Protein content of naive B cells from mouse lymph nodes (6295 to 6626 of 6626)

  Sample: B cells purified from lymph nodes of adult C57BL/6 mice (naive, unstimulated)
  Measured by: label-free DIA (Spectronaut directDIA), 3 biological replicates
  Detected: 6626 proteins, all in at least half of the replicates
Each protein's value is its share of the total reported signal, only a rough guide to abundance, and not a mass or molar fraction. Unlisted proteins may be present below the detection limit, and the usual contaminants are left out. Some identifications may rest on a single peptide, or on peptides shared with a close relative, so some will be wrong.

| gene | share (ppm) | seen in |
| --- | --- | --- |
| Phf21a | 0.61 | 3/3 |
| Cebpg | 0.61 | 2/3 |
| Sit1 | 0.6 | 2/3 |
| Arid5b | 0.6 | 3/3 |
| Mrs2 | 0.6 | 2/3 |
| Usp46 | 0.6 | 3/3 |
| Ric1 | 0.6 | 3/3 |
| Phkg2 | 0.6 | 2/3 |
| Ikzf5 | 0.59 | 3/3 |
| Csgalnact2 | 0.59 | 3/3 |
| Slc30a1 | 0.59 | 3/3 |
| Mllt3 | 0.59 | 3/3 |
| Prkra | 0.59 | 3/3 |
| Stard4 | 0.59 | 2/3 |
| Thap4 | 0.59 | 3/3 |
| Tti2 | 0.59 | 3/3 |
| Fmnl3 | 0.59 | 3/3 |
| Wrn | 0.59 | 3/3 |
| Mapda | 0.59 | 2/3 |
| Ighv1-84 | 0.58 | 3/3 |
| Smim8 | 0.58 | 3/3 |
| Gpn2 | 0.58 | 2/3 |
| Rbm4b | 0.58 | 3/3 |
| Smim26 | 0.57 | 3/3 |
| Mynn | 0.57 | 2/3 |
| Sft2d1 | 0.57 | 2/3 |
| Mppe1 | 0.57 | 3/3 |
| Sco2 | 0.57 | 2/3 |
| Rab5if | 0.56 | 3/3 |
| Prr14l | 0.56 | 3/3 |
| Pex13 | 0.56 | 3/3 |
| Tmem50b | 0.56 | 3/3 |
| Bnip3l | 0.56 | 2/3 |
| Clec2i | 0.56 | 3/3 |
| Gca | 0.56 | 2/3 |
| Pdcd2l | 0.55 | 2/3 |
| Ercc6l | 0.55 | 2/3 |
| Anapc11 | 0.55 | 3/3 |
| Cdca7 | 0.55 | 3/3 |
| Mlx | 0.55 | 3/3 |
| Samd4b | 0.55 | 3/3 |
| Etv6 | 0.55 | 2/3 |
| Phf20 | 0.55 | 3/3 |
| Ap4s1 | 0.55 | 2/3 |
| Chchd7 | 0.54 | 3/3 |
| Mutyh | 0.54 | 2/3 |
| Ucp2 | 0.54 | 2/3 |
| Ufsp1 | 0.54 | 3/3 |
| Smad3 | 0.54 | 3/3 |
| Zc3h6 | 0.53 | 3/3 |
| Kbtbd7 | 0.53 | 3/3 |
| Itga6 | 0.53 | 3/3 |
| Slx4ip | 0.53 | 3/3 |
| Srek1ip1 | 0.53 | 2/3 |
| Bcdin3d | 0.52 | 3/3 |
| Gpr89 | 0.52 | 3/3 |
| Stk16 | 0.52 | 2/3 |
| Slc2a6 | 0.52 | 3/3 |
| Exoc6b | 0.52 | 2/3 |
| Mreg | 0.52 | 2/3 |
| Ankrd46 | 0.51 | 2/3 |
| Gtpbp2 | 0.51 | 2/3 |
| Aph1a | 0.51 | 3/3 |
| Sdhaf4 | 0.51 | 3/3 |
| Tfdp2 | 0.51 | 3/3 |
| Ccdc77 | 0.5 | 2/3 |
| Mrpl42 | 0.5 | 3/3 |
| Kif1b | 0.5 | 3/3 |
| Nccrp1 | 0.5 | 2/3 |
| Itpkc | 0.5 | 2/3 |
| Med26 | 0.5 | 2/3 |
| Pex19 | 0.5 | 3/3 |
| Zdhhc3 | 0.5 | 2/3 |
| Ube2s | 0.5 | 2/3 |
| Tbc1d31 | 0.49 | 2/3 |
| Sos2 | 0.49 | 3/3 |
| Minpp1 | 0.49 | 3/3 |
| Pdk2 | 0.49 | 2/3 |
| Lats2 | 0.49 | 2/3 |
| Tbc1d7 | 0.49 | 2/3 |
| Cenpp | 0.48 | 3/3 |
| Slc16a1 | 0.48 | 2/3 |
| Wdr47 | 0.48 | 2/3 |
| Tmem147 | 0.48 | 2/3 |
| Eif4ebp2 | 0.48 | 2/3 |
| Tor1aip2 | 0.47 | 2/3 |
| Elmo3 | 0.47 | 2/3 |
| Sfxn5 | 0.47 | 3/3 |
| Pank3 | 0.46 | 2/3 |
| Junb | 0.46 | 2/3 |
| Tmod2 | 0.46 | 3/3 |
| Bcr | 0.46 | 2/3 |
| Gstm4 | 0.46 | 3/3 |
| Ece1 | 0.46 | 2/3 |
| Rnf168 | 0.46 | 2/3 |
| Iap | 0.45 | 2/3 |
| Decr2 | 0.45 | 2/3 |
| Pirb | 0.45 | 3/3 |
| Zbtb7b | 0.45 | 2/3 |
| IGHG2 | 0.45 | 2/3 |
| Nudt7 | 0.45 | 2/3 |
| Atxn7l3 | 0.45 | 2/3 |
| Hmcn1 | 0.45 | 3/3 |
| Nmnat1 | 0.45 | 2/3 |
| Lrrc45 | 0.45 | 2/3 |
| Erich1 | 0.45 | 3/3 |
| Zfp36l2 | 0.44 | 3/3 |
| Ifih1 | 0.44 | 2/3 |
| Sntb2 | 0.44 | 3/3 |
| Zscan26 | 0.44 | 2/3 |
| Txnl4b | 0.44 | 2/3 |
| Tmem94 | 0.43 | 3/3 |
| Znf526 | 0.43 | 2/3 |
| Edrf1 | 0.43 | 3/3 |
| Casd1 | 0.43 | 2/3 |
| Rnf13 | 0.43 | 2/3 |
| Taf13 | 0.43 | 2/3 |
| Ccdc91 | 0.43 | 2/3 |
| Ncapd3 | 0.43 | 2/3 |
| Arel1 | 0.42 | 3/3 |
| Ap1ar | 0.42 | 2/3 |
| Evi2a | 0.42 | 2/3 |
| Irf1 | 0.42 | 2/3 |
| Shq1 | 0.41 | 3/3 |
| Uqcc5 | 0.41 | 2/3 |
| Tchp | 0.41 | 3/3 |
| Tjp3 | 0.41 | 2/3 |
| Znf653 | 0.41 | 3/3 |
| S1pr4 | 0.41 | 2/3 |
| Fmod | 0.41 | 2/3 |
| Nectin1 | 0.4 | 3/3 |
| P03977 | 0.39 | 2/3 |
| Znf260 | 0.39 | 2/3 |
| H2ac1 | 0.39 | 3/3 |
| Chka | 0.39 | 2/3 |
| E4f1 | 0.38 | 2/3 |
| Crip2 | 0.38 | 3/3 |
| Otud5 | 0.38 | 2/3 |
| Bri3 | 0.38 | 3/3 |
| Bend3 | 0.38 | 2/3 |
| St6galnac4 | 0.38 | 3/3 |
| Slc43a2 | 0.38 | 2/3 |
| Naf1 | 0.38 | 2/3 |
| Csnk2a2ip | 0.38 | 2/3 |
| Gpr180 | 0.38 | 3/3 |
| Krcc1 | 0.37 | 2/3 |
| Lrsam1 | 0.37 | 2/3 |
| Rnasel | 0.37 | 2/3 |
| Vhl | 0.37 | 2/3 |
| Tmem65 | 0.37 | 3/3 |
| Wdsub1 | 0.37 | 3/3 |
| Usp32 | 0.36 | 3/3 |
| Mettl6 | 0.36 | 2/3 |
| Rassf3 | 0.36 | 3/3 |
| Traf3 | 0.36 | 2/3 |
| Nhlrc3 | 0.36 | 3/3 |
| Gpr174 | 0.36 | 3/3 |
| Alox5ap | 0.36 | 2/3 |
| Aig1 | 0.35 | 2/3 |
| Mettl15 | 0.35 | 3/3 |
| Arhgap6 | 0.35 | 3/3 |
| Sac3d1 | 0.35 | 2/3 |
| Nr2c1 | 0.35 | 2/3 |
| Med11 | 0.35 | 2/3 |
| Usp22 | 0.35 | 2/3 |
| Edem3 | 0.34 | 2/3 |
| Macir | 0.34 | 2/3 |
| Ifitm3 | 0.34 | 2/3 |
| Ggnbp2 | 0.34 | 3/3 |
| Castor1 | 0.33 | 3/3 |
| Eef2kmt | 0.33 | 2/3 |
| N4bp2l1 | 0.33 | 3/3 |
| Eml6 | 0.33 | 3/3 |
| Pnkd | 0.33 | 3/3 |
| Tfpt | 0.33 | 2/3 |
| Eif5a2 | 0.33 | 2/3 |
| Q9CWB7 | 0.33 | 3/3 |
| Tmem39b | 0.33 | 2/3 |
| Zfp26 | 0.32 | 2/3 |
| Asnsd1 | 0.32 | 2/3 |
| Gpatch2l | 0.32 | 2/3 |
| Nrif1 | 0.32 | 3/3 |
| Smim11 | 0.32 | 3/3 |
| Fam193b | 0.32 | 2/3 |
| Slc35c2 | 0.32 | 3/3 |
| Fbh1 | 0.32 | 3/3 |
| Ndufaf8 | 0.31 | 3/3 |
| Dhcr24 | 0.31 | 2/3 |
| Dhrsx | 0.31 | 3/3 |
| Grk4 | 0.31 | 2/3 |
| Q3TTL0 | 0.31 | 3/3 |
| Glipr1 | 0.31 | 3/3 |
| Alkbh7 | 0.31 | 2/3 |
| Zfp2 | 0.31 | 3/3 |
| Zdhhc4 | 0.31 | 2/3 |
| Spata6 | 0.3 | 2/3 |
| Trpm7 | 0.29 | 3/3 |
| Cbfa2t3 | 0.29 | 2/3 |
| Fhip1b | 0.29 | 2/3 |
| Mcoln1 | 0.29 | 3/3 |
| Dpcd | 0.29 | 2/3 |
| Phka2 | 0.29 | 3/3 |
| Tfap4 | 0.29 | 3/3 |
| Herpud2 | 0.29 | 2/3 |
| Slc6a6 | 0.28 | 3/3 |
| Timm17a | 0.28 | 2/3 |
| Gmcl1 | 0.28 | 3/3 |
| Exd2 | 0.28 | 2/3 |
| Fbxl6 | 0.28 | 2/3 |
| Fem1b | 0.28 | 3/3 |
| F13a1 | 0.27 | 3/3 |
| Slc25a42 | 0.27 | 3/3 |
| Tmed3 | 0.27 | 3/3 |
| Lyz2 | 0.27 | 2/3 |
| Orai3 | 0.27 | 3/3 |
| Galnt10 | 0.27 | 2/3 |
| Cenpl | 0.26 | 3/3 |
| Mgrn1 | 0.26 | 3/3 |
| Vgll4 | 0.26 | 2/3 |
| Zbtb22 | 0.26 | 2/3 |
| Kat14 | 0.26 | 2/3 |
| Ldhb | 0.26 | 2/3 |
| C9orf72 | 0.26 | 3/3 |
| Fam219b | 0.25 | 3/3 |
| Timm8a1 | 0.25 | 3/3 |
| Pcgf5 | 0.25 | 2/3 |
| Suv39h2 | 0.25 | 2/3 |
| Maco1 | 0.25 | 2/3 |
| Znf728 | 0.25 | 3/3 |
| Desi1 | 0.25 | 2/3 |
| Sclt1 | 0.25 | 2/3 |
| P01819 | 0.25 | 2/3 |
| Slc12a2 | 0.25 | 3/3 |
| Lpcat4 | 0.24 | 2/3 |
| Gid4 | 0.24 | 2/3 |
| Cenpi | 0.24 | 2/3 |
| Klc3 | 0.24 | 3/3 |
| Slc37a2 | 0.24 | 2/3 |
| Tgif2 | 0.23 | 2/3 |
| Patj | 0.23 | 2/3 |
| Ap5s1 | 0.23 | 2/3 |
| Ipcef1 | 0.23 | 2/3 |
| Dnmbp | 0.23 | 2/3 |
| Tonsl | 0.23 | 2/3 |
| Nudt4 | 0.23 | 2/3 |
| Serpina1d | 0.23 | 2/3 |
| Gamt | 0.23 | 2/3 |
| Nudt19 | 0.22 | 2/3 |
| Pof1b | 0.22 | 3/3 |
| Uhmk1 | 0.22 | 2/3 |
| Rapgef4 | 0.21 | 2/3 |
| Cinp | 0.21 | 2/3 |
| Zup1 | 0.21 | 3/3 |
| Leprotl1 | 0.21 | 2/3 |
| Ssr2 | 0.21 | 2/3 |
| Sik2 | 0.21 | 3/3 |
| Abca7 | 0.21 | 2/3 |
| C8b | 0.21 | 3/3 |
| Lyrm7 | 0.2 | 2/3 |
| Ankrd49 | 0.2 | 3/3 |
| Cop1 | 0.19 | 2/3 |
| Nek6 | 0.19 | 2/3 |
| Pla2g12a | 0.19 | 3/3 |
| Mtf1 | 0.19 | 2/3 |
| Klhl18 | 0.19 | 2/3 |
| Atxn7l2 | 0.19 | 2/3 |
| Chst10 | 0.19 | 3/3 |
| Slc38a2 | 0.18 | 2/3 |
| Trio | 0.18 | 3/3 |
| P33monox | 0.18 | 2/3 |
| Rit1 | 0.17 | 3/3 |
| Gstcd | 0.17 | 2/3 |
| Mindy3 | 0.17 | 2/3 |
| Pak4 | 0.17 | 2/3 |
| Gpr155 | 0.16 | 3/3 |
| Midn | 0.16 | 2/3 |
| Pcolce | 0.16 | 2/3 |
| Hyls1 | 0.16 | 2/3 |
| Mtatp6 | 0.16 | 2/3 |
| Inpp5e | 0.15 | 3/3 |
| Galnt6 | 0.15 | 2/3 |
| Gpbp1l1 | 0.15 | 2/3 |
| Cma1 | 0.15 | 2/3 |
| Hmbox1 | 0.15 | 2/3 |
| Lrrc75a | 0.14 | 3/3 |
| B4galt7 | 0.14 | 2/3 |
| Naif1 | 0.14 | 3/3 |
| Pigv | 0.14 | 2/3 |
| Plau | 0.14 | 2/3 |
| Castor2 | 0.14 | 2/3 |
| Mtnap1 | 0.13 | 2/3 |
| Mier3 | 0.13 | 2/3 |
| Wls | 0.13 | 2/3 |
| Tacc3 | 0.13 | 2/3 |
| Rcor3 | 0.12 | 2/3 |
| Rnft1 | 0.12 | 3/3 |
| Smurf2 | 0.12 | 2/3 |
| Ccndbp1 | 0.12 | 2/3 |
| Crls1 | 0.12 | 2/3 |
| Yju2b | 0.12 | 2/3 |
| Dip2a | 0.11 | 2/3 |
| Mttp | 0.11 | 2/3 |
| Pkib | 0.11 | 3/3 |
| Cdk5rap1 | 0.11 | 2/3 |
| Ube2w | 0.11 | 2/3 |
| Edaradd | 0.11 | 3/3 |
| Dock5 | 0.11 | 3/3 |
| Serpina3f | 0.1 | 2/3 |
| Zkscan8 | 0.1 | 2/3 |
| Gstt3 | 0.1 | 2/3 |
| Tnfsf13b | 0.099 | 2/3 |
| S100a14 | 0.098 | 2/3 |
| Zfp14 | 0.098 | 2/3 |
| Hdhd3 | 0.097 | 3/3 |
| Igsf8 | 0.094 | 2/3 |
| Fkbpl | 0.094 | 2/3 |
| Slc48a1 | 0.094 | 2/3 |
| Mknk2 | 0.093 | 2/3 |
| Lmbrd2 | 0.089 | 2/3 |
| Dhx32 | 0.085 | 3/3 |
| Cox10 | 0.082 | 2/3 |
| Helq | 0.079 | 2/3 |
| Epn2 | 0.078 | 2/3 |
| Mapkbp1 | 0.077 | 2/3 |
| Nfat5 | 0.076 | 2/3 |
| Ercc8 | 0.065 | 2/3 |
| Actn3 | 0.063 | 2/3 |
| Cenpt | 0.06 | 2/3 |
| Usp18 | 0.054 | 2/3 |
| Dhdds | 0.053 | 2/3 |
| Ndst2 | 0.045 | 2/3 |
| Gna14 | 0.027 | 2/3 |